**Nol4l – Nucleolar protein 4-like in Mus musculus**

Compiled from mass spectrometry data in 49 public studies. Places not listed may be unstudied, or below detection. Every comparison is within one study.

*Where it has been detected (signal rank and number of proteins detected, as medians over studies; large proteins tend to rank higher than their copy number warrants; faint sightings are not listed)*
- hepatoma cells — no. 1000 of 8600 (1 study)
- intestinal crypts — no. 1300 of 3800 (2 studies, 610 to 2000)
- lung adenocarcinoma cells — no. 1700 of 5500 (1 study)
- inhibitory forebrain neurons — no. 1800 of 3800 (1 study)
- KPK cells — no. 1800 of 3700 (1 study)
- lung tumor-derived cells — no. 1300 of 2000 (1 study)
- forebrain excitatory neurons — no. 2100 of 4700 (1 study)
- intestine — no. 2800 of 7800 (2 studies, 1800 to 3700)
- retina — no. 2500 of 5300 (4 studies, 1700 to 2800)
- intestinal epithelial cells — no. 3200 of 7300 (1 study)
- cortical neurons — no. 2900 of 5800 (4 studies, 2300 to 3700)
- neural progenitor cells — no. 3000 of 6300 (1 study)
- KP-1 cells — no. 2300 of 3600 (1 study)
- colon — no. 3800 of 9400 (2 studies, 1800 to 5800)
- colon epithelium (Mus musculus with Citrobacter rodentium) — no. 3200 of 6300 (1 study)
- cortical neurons (Mus musculus with West Nile virus) — no. 2800 of 4800 (1 study)
- pancreatic cancer organoids — no. 3000 of 5100 (1 study)
- colon epithelial cells — no. 3500 of 6800 (1 study)
- pancreatic cancer cells — no. 3700 of 7100 (1 study)
- anterior presomitic mesoderm — no. 3800 of 7500 (1 study)
- embryonic cerebral cortex — no. 3600 of 6200 (2 studies, 3400 to 3800)
- somites — no. 4100 of 7500 (1 study)
- embryonic stem cells — no. 4100 of 7300 (2 studies, 4100 to 4200)
- Hepa 1-6 cells — no. 4300 of 7800 (1 study)
- small intestine epithelium — no. 3400 of 4900 (1 study)
- astrocytes — no. 3700 of 5500 (1 study)
- glomerulus — no. 4400 of 7400 (2 studies, 3300 to 5400)
- dorsal root ganglion — no. 4800 of 8800 (2 studies, 4400 to 5300)
- posterior presomitic mesoderm — no. 4500 of 7400 (1 study)
- large intestine — no. 4600 of 7300 (1 study)
- kidney — no. 4700 of 7500 (2 studies, 4000 to 5500)
- embryo head — no. 5000 of 7400 (1 study)
- hippocampal neurons — no. 5600 of 8000 (1 study)

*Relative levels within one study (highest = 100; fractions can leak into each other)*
- fractions of neural stem cells: nucleus 100, whole 28, cytosol 14

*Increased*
- CD3/CD28 activation for 24 h vs non-stimulated, empty vector, in primary CD4+ T cells from mice transduced with an empty vector: quantified only in Control 24 h (n=4)
- HDAC1 knockout vs wild type, under classical Th2 polarisation, in in vitro polarised CD4+ T cells from spleen and lymph nodes of mice: 1.7× (n=4)

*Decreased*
- 4 weeks vs 1 week of age, in brain of C57BL/6J mice: 3.9× (n=9)
- 6-AN/Cys@ZIF-8 (24 h) vs untreated, in mouse Hepa1-6 hepatoma cells: 1.6× (n=4)
- 4 weeks vs 1 week of age, in kidney of C57BL/6J mice: 1.8× (n=10)
- Slc33a1 knockout with empty vector vs Slc33a1 cDNA add-back, in Slc33a1 knockout KPK mouse lung cancer cells: 1.7× (n=3)
- Slc6a6 (TauT) knockout vs wild type, in Lin-negative leukemia stem cells sorted from spleens of leukemic mice: 1.8× (n=5)
- lorlatinib vs DMSO, in mouse lung tumor-derived cells expressing Eml4-Alk variant 3: quantified only in V3 DMSO (n=4)

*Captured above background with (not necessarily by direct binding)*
- BirA*-LSD1 pull-down vs BirA*-NLS, before retinoic acid, in streptavidin pull-downs from mouse embryonic stem cells stably expressing BirA* fusion proteins: 29× (n=4)
- BirA*-LSD1 pull-down vs BirA*-NLS, retinoic acid for 24 h, in streptavidin pull-downs from mouse embryonic stem cells stably expressing BirA* fusion proteins: 60× (n=4)
- BirA*-LSD1 pull-down vs BirA*-NLS, retinoic acid for 66 h, in streptavidin pull-downs from mouse embryonic stem cells stably expressing BirA* fusion proteins: 34× (n=4)

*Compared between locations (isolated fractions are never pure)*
- nucleus vs whole cell input, in mouse neural stem cells: 3.6× higher (n=4)
- nucleus vs cytosol, in mouse neural stem cells: 7.2× higher (n=4)

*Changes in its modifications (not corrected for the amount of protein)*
- S189 phosphorylation (Q6DIB4): 72 h of epiblast-like cell induction vs untreated, in mouse embryonic stem cells (E14TG2a) differentiated towards epiblast-like cells: quantified only in 0 min (n=4)
- S189 phosphorylation (Q6DIB4): Fgfr2 lacking exon 18 overexpression vs GFP, in mouse NMuMG mammary epithelial cells stably expressing the indicated construct: 3.4× lower (n=4)
- S189 phosphorylation (Q6DIB4): Fgfr2 lacking exon 18 vs full-length Fgfr2, in mouse NMuMG mammary epithelial cells stably expressing the indicated construct: 2.4× lower (n=4)
- S354 phosphorylation (Q6DIB4): pilocarpine-induced status epilepticus vs mock treatment, both 4 h after, diazepam given to both, in hippocampus of adult male C57BL/6N mice: 1.5× lower (n=4)